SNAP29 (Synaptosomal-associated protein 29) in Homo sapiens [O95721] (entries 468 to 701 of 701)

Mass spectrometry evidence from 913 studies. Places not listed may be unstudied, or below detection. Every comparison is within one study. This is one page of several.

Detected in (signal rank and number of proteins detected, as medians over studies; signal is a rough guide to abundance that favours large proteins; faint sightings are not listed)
enteroids | no. 3200 of 6300 (1 study)
EOL-1 cells | no. 3100 of 5900 (1 study)
pancreas | no. 3200 of 6300 (2 studies, 2400 to 4000)
MUTZ-3 cells | no. 2600 of 4200 (1 study)
PLB-985 cells | no. 3100 of 5900 (1 study)
occipital cortex | no. 2500 of 3800 (1 study)
breast | no. 3300 of 6600 (2 studies, 2300 to 4300)
monocyte-derived mature dendritic cells (Homo sapiens with Human alphaherpesvirus 1) | no. 2600 of 3900 (1 study)
LM3 cells | no. 3000 of 5300 (1 study)
Caco-2 cells | no. 3000 of 5200 (5 studies, 1100 to 3300)
GP2d cells | no. 3200 of 6200 (1 study)
liver metastasis | no. 3500 of 7000 (1 study)
OCI-AML3 cells | no. 2700 of 4300 (3 studies, 2000 to 2800)
lung adenocarcinoma cells | no. 3500 of 7100 (2 studies, 2100 to 4900)
pancreatic tumor | no. 3800 of 8200 (2 studies, 3000 to 4500)
endothelial cells | no. 2700 of 4300 (1 study)
prostate cancer cells | no. 3800 of 8400 (2 studies, 3200 to 4400)
neural stem cells | no. 3800 of 8400 (2 studies, 3700 to 3900)
OVSAHO cells | no. 2900 of 5000 (1 study)
memory T cells | no. 3100 of 5500 (1 study)
NCI-H660 cells | no. 4100 of 9500 (1 study)
bone marrow stromal stem cells | no. 2600 of 3700 (1 study)
PSN1 cells | no. 4000 of 8900 (1 study)
Ramos cells | no. 3100 of 5500 (4 studies, 2700 to 3400)
AsPC-1 cells | no. 3500 of 6700 (1 study)
monocyte-derived mature dendritic cells | no. 2600 of 3900 (1 study)
IGROV1 cells | no. 3100 of 5200 (1 study)
LUHMES cells | no. 2900 of 4700 (2 studies, 2500 to 3300)
neuroblastoma cells | no. 2600 of 3800 (1 study)
high-grade glioma | no. 2900 of 4600 (1 study)
hippocampal graft (Homo sapiens with Mus musculus) | no. 3700 of 7600 (1 study)
jejunal mucosa | no. 3400 of 6400 (1 study)
embryonic stem cells | no. 4100 of 9000 (3 studies, 2800 to 4500)
Merkel cell carcinoma xenograft tumor (Homo sapiens with Mus musculus) | no. 4400 of 11000 (1 study)
TT cells | no. 3900 of 8100 (1 study)
germinal vesicle oocytes | no. 3300 of 6000 (1 study)
A375 cells | no. 3500 of 6500 (8 studies, middle half 2900 to 4000)
medulloblastoma | no. 3800 of 7700 (2 studies, 3100 to 4500)
colorectal cancer organoids | no. 3400 of 6200 (1 study)
SEM cells | no. 3900 of 8100 (1 study)
pelvis | no. 3200 of 5400 (1 study)
THP-1 cells (Homo sapiens with Semliki Forest virus) | no. 3100 of 4900 (1 study)
frontal cortex | no. 2800 of 4100 (3 studies, 2400 to 3800)
lentoid bodies | no. 4100 of 8700 (1 study)
SK-N-BE(2) cells (Homo sapiens with Human alphaherpesvirus 3) | no. 3300 of 5600 (1 study)
LS1034 cells | no. 3900 of 7900 (1 study)
carotid atherosclerotic plaque | no. 3000 of 4400 (1 study)
skull | no. 3200 of 5100 (1 study)
iPSC-derived neuronal cells | no. 3900 of 7600 (1 study)
HPAC cells | no. 3500 of 6100 (1 study)
giant cell tumor of bone cells | no. 3800 of 7000 (1 study)
pancreatic islets | no. 3500 of 5800 (2 studies, 3200 to 3700)
white matter | no. 3800 of 6900 (1 study)
head and neck squamous cell carcinoma tumor | no. 4400 of 9200 (1 study)
vertebra bone marrow | no. 3400 of 5400 (1 study)
AML blasts | no. 3500 of 5800 (2 studies, 2500 to 4500)
tumor pericytes | no. 3500 of 5600 (1 study)
HFF-1 cells (Homo sapiens with Human betaherpesvirus 5) | no. 3300 of 5100 (1 study)
tonsil | no. 3300 of 5000 (1 study)
kidney tubular epithelial cells | no. 4500 of 9200 (1 study)
DKFZ-BT66 cells | no. 3500 of 5700 (1 study)
pluripotent stem cells | no. 3500 of 5600 (1 study)
articular chondrocytes | no. 4000 of 7200 (1 study)
lung tumor | no. 3800 of 6800 (2 studies, 2800 to 4900)
ovarian tumor | no. 4000 of 7300 (3 studies, 3700 to 4400)
cardiac organoids | no. 3400 of 5200 (2 studies, 2700 to 4100)
UM-UC-3 cells | no. 3300 of 5200 (1 study)
iPSC-derived midbrain progenitor cells | no. 3800 of 6700 (1 study)
OE33 cells | no. 3500 of 5500 (1 study)
placenta barrier model | no. 3900 of 7000 (1 study)
osteosarcoma cells | no. 4000 of 7100 (1 study)
cervical squamous cell carcinoma cells | no. 3700 of 6300 (1 study)
pelvis bone marrow | no. 3500 of 5500 (1 study)
patient-derived tumoroids | no. 3800 of 6600 (1 study)
differentiated neural progenitor cells | no. 3600 of 5900 (1 study)
Ewing sarcoma xenograft tumors (Homo sapiens with Mus musculus) | no. 3500 of 5600 (1 study)
valve interstitial cells | no. 4100 of 7600 (1 study)
H4 cells | no. 3400 of 5100 (1 study)
N/TERT-1 keratinocytes | no. 4000 of 6900 (1 study)
intestinal epithelial cell monolayers | no. 3600 of 5500 (1 study)
naive T cells | no. 3600 of 5400 (1 study)
iPSC-derived myoblasts | no. 3700 of 5700 (1 study)
Capan-2 cells | no. 3400 of 4900 (1 study)
HPAF-II cells | no. 3400 of 4900 (1 study)
choroid plexus organoids | no. 3900 of 6300 (1 study)
2-cell embryo | no. 3800 of 6100 (1 study)
KM12 cells | no. 4000 of 6700 (1 study)
SCaBER cells | no. 3600 of 5400 (1 study)
KYSE-270 cells | no. 4500 of 8300 (1 study)
A549 cells (Homo sapiens with Human adenovirus C serotype 5) | no. 3700 of 5600 (1 study)
pancreatic cancer cells | no. 4000 of 6300 (3 studies, 870 to 4100)
SK-MEL-2 cells | no. 4100 of 6600 (1 study)
medulloblastoma tumor | no. 4600 of 8300 (1 study)
SU.86.86 cells | no. 4500 of 7900 (1 study)
SW1463 cells | no. 4700 of 8600 (1 study)
KM12L4a cells | no. 3800 of 5600 (1 study)
stem cell-derived cerebral organoids | no. 3900 of 5600 (1 study)
skin tumor | no. 4400 of 6500 (1 study)
iPSC-derived cardiac cells | no. 4700 of 6800 (1 study)
TIG-3 cells | no. 4700 of 6700 (1 study)

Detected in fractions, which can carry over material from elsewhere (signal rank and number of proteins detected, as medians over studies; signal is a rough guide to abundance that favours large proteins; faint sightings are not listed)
K562 cells, mitochondria | no. 220 of 3100 (1 study)
K562 cells, mitochondria insoluble fraction | no. 260 of 2700 (1 study)
K562 cells, lysosomes | no. 350 of 3700 (1 study)
endothelial cell-pericyte junctions, cell-cell junctions | no. 150 of 630 (1 study)
K562 cells, mitochondria soluble fraction | no. 270 of 2200 (1 study)
HEK293T cells, REEP5-positive ER membrane vesicles | no. 360 of 3700 (1 study)
retina, RIPA buffer extract | no. 440 of 4600 (1 study)
K562 cells, lysosomal insoluble fraction | no. 480 of 3600 (1 study)
metastatic melanoma tissue, extracellular vesicles | no. 780 of 6000 (1 study)
MDA-MB-231 cells, membranes | no. 720 of 4300 (1 study)
HEK293T cells, lysosomes | no. 630 of 2700 (1 study)
P493-6 cells, membranes | no. 700 of 2700 (1 study)
K562 cells, NP-40-soluble fraction | no. 1000 of 5400 (1 study)
HEK293T cells, extracellular vesicles | no. 970 of 4200 (1 study)
neuroblastoma xenograft, plasma membrane | no. 1100 of 4400 (1 study)
HEK293T cells, microsomes | no. 1300 of 6400 (1 study)
A549 cells, late endosomes (Homo sapiens with Influenza A virus) | no. 1600 of 7200 (1 study)
A549 cells, early endosomes (Homo sapiens with Influenza A virus) | no. 1600 of 7400 (1 study)
retina, lysis buffer extract | no. 1300 of 4400 (1 study)
IMR-5 cells, plasma membrane | no. 1300 of 4500 (1 study)
engineered vascular tissue, soluble extract | no. 2000 of 8100 (1 study)
HEK293F cells, cytoplasm | no. 1700 of 5700 (1 study)
fibroblasts, organelles | no. 1800 of 6700 (1 study)
fibroblasts, organelles (Homo sapiens with Murine respirovirus) | no. 2000 of 6700 (1 study)

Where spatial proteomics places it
cytoplasm | MRC-5 cells, fibroblasts
cytosol, including cytoskeleton | HCC827 cells, MCF7 cells, NCI-H322 cells
plasma membrane (UniProt gives cytoplasm and Golgi) | HFFF2 cells, fibroblasts, U2OS cells

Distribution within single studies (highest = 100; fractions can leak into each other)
HCC1954 cells 100, HCC1937 cells 71, LCC2 cells 65, HCC70 cells 63, down to HCC1187 cells 49
foreskin fibroblasts 100, embryoid bodies 65, induced pluripotent stem cells 55
HT-29 cells 100, induced pluripotent stem cells 35, RKO cells 33
SET-2 cells 100, SKM-1 cells 71, HEL92.1.7 cells 70, SD-1 cells 66, down to HL-60 cells 19
SK-MEL-1 cells 100, SH-4 cells 96, G-361 cells 69, RPMI-7951 cells 56, down to A375 cells 30
COR-L24 cells 100, TT cells 62, KYSE-270 cells 42, SU.86.86 cells 36
HUVEC 100, iPSC-derived endothelial cells 54, induced pluripotent stem cells 20
U2OS cells 100, HEK293T cells 90, RPE1 cells 54, HCT116 cells 47
SNU-182 cells 100, Huh7 cells 32, SNU-387 cells 29, PH5CH hepatocytes 22, down to HepG2 cells 7
K562 cells 100, A431 cells 36, Jurkat cells 23, LPS141 cells 22, down to SK-MEL-2 cells 7
SW1990 cells 100, PANC-1 cells 99, Panc 10.05 cells 83, MIA PaCa-2 cells 66, down to HPAC cells 49
SNU-182 cells 100, Huh7 cells 32, SNU-387 cells 29, PH5CH-LTm cells 27, down to HepG2 cells 7
GIN31 cells membranes 100, GIN8 cells membranes 93, GIN28 cells membranes 43, astrocytes membranes 31
CaOV3 cells 100, SK-OV-3 cells 62, JHOC-5 cells 53, ES-2 cells 37, down to OVSAHO cells 23
K562 cells 100, NOMO-1 cells 18, MOLM-16 cells 15
BT-549 cells 100, MDA-MB-231 cells 79, MCF10A cells 34
fractions of HEK293T cells: REEP5-positive ER membrane vesicles 100, microsomes 22, whole 9

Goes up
BT-549 triple-negative breast cancer cells vs non-tumorigenic MCF-10A cells, in human BT-549 breast cancer cells vs human MCF-10A breast epithelial cells: 2.9× (n=9)
hESC-macrophage engraftment vs no macrophages, day 3, in engineered cardiac microtissues from human embryonic stem cell-derived cardiomyocytes and fibroblasts: 1.8× (n=7)
embryoid body differentiation vs undifferentiated stem cells, in embryoid bodies differentiated from human HS980 embryonic stem cells vs human HS980 embryonic stem cells: 1.4× (n=3)
5 µM FRB44 vs untreated, in patient-derived GNS166 glioma stem cells cultured as adherent neural stem cell cultures: 1.8× (n=4)
5 µM FRB56 vs untreated, in patient-derived GNS166 glioma stem cells cultured as adherent neural stem cell cultures: 1.9× (n=4)
Httex1 72Q vs Httex1 16Q, in urea-soluble insoluble fraction of human HEK293 cells transfected with huntingtin exon 1 constructs: 16× (n=3)
day 7 vs day 0 of differentiation, in human imBMEP-A immortalized bone marrow erythroid progenitor cells: 2.5× (n=8)
day 2 vs day 0 of neuronal differentiation, in H9 human embryonic stem cells differentiating into induced neurons by NGN2 induction: 1.9× (n=2)
day 4 vs day 0 of neuronal differentiation, in H9 human embryonic stem cells differentiating into induced neurons by NGN2 induction: 1.6× (n=2)
day 6 vs day 0 of neuronal differentiation, in H9 human embryonic stem cells differentiating into induced neurons by NGN2 induction: 1.6× (n=2)
day 8 vs day 0 of neuronal differentiation, in H9 human embryonic stem cells differentiating into induced neurons by NGN2 induction: 1.6× (n=2); this study has 2 more such comparisons
iPSC-derived endothelial cells (day 21) vs undifferentiated iPSCs, in human iPSC-derived endothelial cells vs human induced pluripotent stem cells: 2.8× (n=3)
day 3 of neuronal differentiation vs undifferentiated iPSCs, in human KOLF2.1J iPSCs differentiated into neurons in culture: 1.5× (n=5)
day 14 of neuronal differentiation vs undifferentiated iPSCs, in human KOLF2.1J iPSCs differentiated into neurons in culture: 1.6× (n=5)
day 21 of neuronal differentiation vs undifferentiated iPSCs, in human KOLF2.1J iPSCs differentiated into neurons in culture: 1.6× (n=5)
day 3 vs day 0 of doxycycline-induced NGN3 differentiation, in human NGN3-inducible iPSC-derived neurons (NGN3m line) differentiated in culture: 2.3× (n=3)
MYLIP knockdown vs non-targeting control, in lysosomes isolated by Lyso-IP from human K562 CRISPRi cells (total lysosomal extract): 1.8× (n=3)
LNCaP prostate cancer cells vs benign RWPE-1 cells, both in MEM, in human LNCaP prostate cancer cells vs human RWPE-1 benign prostate epithelial cells: 2.1× (n=3)
FGF2 (24 h) vs control, in human MCF-7 breast cancer cells: 1.6× (n=3)
MDA-MB-231 triple-negative breast cancer cells vs non-tumorigenic MCF-10A cells, in human MDA-MB-231 breast cancer cells vs human MCF-10A breast epithelial cells: 2.3× (n=9)
CAF-induced MDSC vs immature dendritic cells, in monocyte-derived myeloid cells from healthy human blood donors: 1.9× (n=3)
PC3 prostate cancer cells vs benign RWPE-1 cells, both in MEM, in human PC3 prostate cancer cells vs human RWPE-1 benign prostate epithelial cells: 2× (n=3)
STAU1 knockdown vs control, in human RD embryonal rhabdomyosarcoma cells: 1.8× (n=3)
differentiated vs undifferentiated, wild type, in human SH-SY5Y neuroblastoma cells: 1.6× (n=3)
abrocitinib 4 weeks vs before treatment, lesional skin, in skin tape strips from adults with moderate-to-severe atopic dermatitis, abrocitinib arm: 2× (n=11)
leiomyosarcoma vs undifferentiated pleomorphic sarcoma, in formalin-fixed paraffin-embedded soft tissue sarcoma tumours from patients: 1.8× (n=10)
2% DMSO vs N2B27 medium without DMSO, in human naive pluripotent stem cells differentiated in 2D culture toward trophectoderm: 1.9×
temozolomide for 6 days vs untreated, in human U251 glioblastoma cells under continuous temozolomide treatment: 1.5× (n=5)

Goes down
PeS-9 (4 µM, 48 h) vs DMSO vehicle, in human 22Rv1 prostate cancer cells: 2.1× (n=3)
PRDX6 knockdown vs control siRNA, in human A549 lung carcinoma cells: quantified only in Control (n=3)
triciribine (6 h) vs DMSO (6 h), in human ALL-SIL T-cell acute lymphoblastic leukemia cells: 1.3× (n=4)
prototypic OROV BeAn infection vs mock, in brain organoids derived from human induced pluripotent stem cells: 1.5× (n=3)
HA-tagged Orf9b expression vs mock, in wild-type cells, in human HEK293 cells grown on galactose medium: quantified only in WT mock (n=4)
HA-tagged Orf9b expression vs mock, in TOM70 knockdown cells, in human HEK293 cells grown on galactose medium: quantified only in KD mock (n=4)
BI03058451 (1 µM, 24 h) vs DMSO, in human HEK293 cells: 1.3× (n=3)
cycloheximide (100 µg/ml, 24 h) vs DMSO, in human HEK293 cells: 1.3× (n=3)
CC-885 (1 µM, 24 h) vs DMSO, in human HEK293 cells: 1.3× (n=3)
MG132 vs DMSO in complete medium, in human HEK293T cells: 1.6× (n=4)
MG132 vs DMSO in cysteine-free medium, in human HEK293T cells: 1.8× (n=4)
iPSC 201B7 vs parental dermal fibroblasts, in human induced pluripotent stem cells 201B7 vs human dermal fibroblasts HDF1388 in culture: 1.9× (n=3)
day 5 vs day 3 of doxycycline-induced NGN3 differentiation, in human NGN3-inducible iPSC-derived neurons (NGN3m line) differentiated in culture: 1.7× (n=3)
day 7 of differentiation vs day 0 iPSCs, in human Ff-I01 iPSCs differentiated into hepatocyte-like cells in 2D culture: 1.3× (n=3)
day 9 of differentiation vs day 0 iPSCs, in human Ff-I01 iPSCs differentiated into hepatocyte-like cells in 2D culture: 1.4× (n=3)
day 11 of differentiation vs day 0 iPSCs, in human Ff-I01 iPSCs differentiated into hepatocyte-like cells in 2D culture: 1.5× (n=3)
chronic BRAF-inhibitor resistant vs parental, both DMSO-treated, in human K029A melanoma cells: 2.9× (n=3)
differentiation day 4 (96 h) vs proliferating myoblasts (day -1), in immortalized human KM155C25 skeletal muscle satellite cells: 1.4× (n=3)
MALAT1 knockdown vs negative control, in human LM3 hepatocellular carcinoma cells: 1.7× (n=3)
compound T (48 h) vs DMSO, in human LNCaP cells: 2× (n=3)
stimulation (anti-CD3/CD28, IL-12, IL-18, 18 h) vs IL-2 only, in IL-2 expanded human MAIT cells isolated from blood and cultured: 1.6× (n=4)
TR-57 (150 nM, 48 h) vs DMSO vehicle, in human MDA-MB-231 triple-negative breast cancer cells: quantified only in DMSO control (n=11)
FT709 (10 µM, 24 h) vs DMSO, in human MDA-MB-231 breast cancer cells: 1.5× (n=4)
CPYPP (10 µM, 24 h) vs untreated, in human MDA-MB-435 cells: 1.7× (n=2)
FT709 (10 µM, 24 h) vs DMSO, in human MiaPaCa-2 pancreatic cancer cells: 2× (n=6)
WEHI-092 (10 µM, 24 h) vs DMSO, in human MiaPaCa-2 pancreatic cancer cells: 1.8× (n=5)
100 nM crenolanib vs DMSO control, in human MOLM-14 acute myeloid leukemia cells: 2.7× (n=3)
crenolanib plus HPI-1 combination vs DMSO control, in human MOLM-14 acute myeloid leukemia cells: 1.3× (n=3)
M1 polarization (LPS + IFN-gamma) vs M2 polarization (IL-4 + IL-13), in in vitro polarized macrophages derived from blood monocytes of healthy donors: 1.6× (n=3)
day 10 vs day 1 of differentiation, with IGF1, in primary human myotubes differentiated in culture from skeletal muscle myoblasts in serum-free medium: 1.6× (n=4)
day 18 vs day 0 of neuronal induction, 3D culture, in human ReNcell neural stem cells differentiated into neurons: 1.4× (n=2)
2 days after wounding vs 1 day after wounding, in full-thickness skin biopsies from leg wounds of healthy older adults: 1.4× (n=14)
20 nm ammonium gold nanoparticles (15 µg/mL, 24 h) vs untreated, in undifferentiated human THP-1 monocytic cells: 1.6× (n=3)
MVA infection (12 h) vs mock-infected (12 h), in PMA-differentiated human THP-1 macrophages: 1.5× (n=2)
MVA infection with cytosine arabinoside (12 h) vs mock-infected (12 h), in PMA-differentiated human THP-1 macrophages: 1.3× (n=2)
LPS + IFNγ (48 h) vs PBS control, in PMA-differentiated human THP-1 macrophages: 5.2× (n=4)

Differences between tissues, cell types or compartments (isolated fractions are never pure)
fibroblasts vs iPSCs, in Homo sapiens: 1.7× higher (n=3)
foreskin fibroblasts vs H9 embryonic stem cells, in Homo sapiens: 1.6× higher (n=3)
foreskin fibroblasts vs HS980 embryonic stem cells, in Homo sapiens: 1.4× higher (n=3)
nuclear vs cytoplasmic fraction, mock-infected, in Homo sapiens foreskin fibroblasts: 4.7× lower (n=3)
nuclear fraction vs cytoplasmic fraction, in Homo sapiens HEK293F cells: 1.9× lower (n=4)
microsomes vs cell lysate, in human HEK293T cells expressing cleavable epitope-tagged REEP5: 2.4× higher (n=3)
microsomes vs cell lysate, in human HEK293T cells expressing cleavable epitope-tagged SEC61b: 2.2× higher (n=3)
HepG2 cells vs PH5CH hepatocytes, in Homo sapiens: 3.2× lower (n=3)
HT-29 cells vs iPSCs, in Homo sapiens: 2.6× higher (n=3)
HUVECs vs iPSCs, in Homo sapiens: 5.1× higher (n=3)
KURAMOCHI vs CAOV3 cells, in Homo sapiens: 3.6× lower (n=6)
extracellular vesicles vs whole cell lysate, in Homo sapiens trophectoderm stem cells: 2.5× higher (n=6)

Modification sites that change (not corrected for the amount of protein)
S204 phosphorylation (O95721): okadaic acid vs untreated, in human retinal pigment epithelial cells: 4.3× higher (n=3)
S77 phosphorylation (O95721): 10% serum (10 min) vs untreated, in human BT-474 cells: 1.7× lower (n=4)
S77 phosphorylation (O95721): 10% serum (10 min) vs untreated, in human cardiac myocytes (HCM) in culture: 4.2× lower (n=4)
S77 phosphorylation (O95721): 10% serum (10 min) vs untreated, in human DLD-1 cells: 2.6× lower (n=4)
S77 phosphorylation (O95721): MRTX1257 (72 h) vs DMSO, in human NCI-H358 lung cancer cells: 1.6× higher (n=4)
S77 phosphorylation (O95721): 10% serum (10 min) vs untreated, in human HaCaT cells: 5.9× lower (n=4)
S77 phosphorylation (O95721): 10% serum (10 min) vs untreated, in human ML-1 cells: 17× lower (n=4)
S77 phosphorylation (O95721): SCF (30 min) vs untreated, in human skin-derived mast cells cultured from skin: 2.7× lower (n=3)
S77 phosphorylation (O95721): SCF (30 min) vs untreated, in human skin-derived mast cells cultured from foreskin tissue: 2.7× lower (n=3)
S77 phosphorylation (O95721): MRTX1257 (72 h) vs DMSO, in human SW837 colorectal cancer cells: 1.3× lower (n=4)
S78 phosphorylation (O95721): SCF (8 min) vs untreated, in human skin-derived mast cells cultured from skin: 2.2× lower (n=3)
S78 phosphorylation (O95721): SCF (30 min) vs untreated, in human skin-derived mast cells cultured from skin: 2.9× lower (n=3)
S78 phosphorylation (O95721): SCF (8 min) vs untreated, in human skin-derived mast cells cultured from foreskin tissue: 2.2× lower (n=3)
S78 phosphorylation (O95721): SCF (30 min) vs untreated, in human skin-derived mast cells cultured from foreskin tissue: 2.9× lower (n=3)